**Os06g0233400 (Defective in cullin neddylation protein), Oryza sativa**

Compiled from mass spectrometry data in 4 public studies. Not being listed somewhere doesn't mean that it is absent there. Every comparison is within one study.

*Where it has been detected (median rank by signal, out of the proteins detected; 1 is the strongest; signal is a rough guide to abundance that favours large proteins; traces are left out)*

shoot (Oryza sativa with Rhizoctonia solani): no. 2200 of 4300 (1 study)
shoot: no. 2200 of 4300 (1 study)
seedling: no. 2200 of 4200 (1 study)
leaf: no. 3800 of 6800 (2 studies, 3600 to 4100)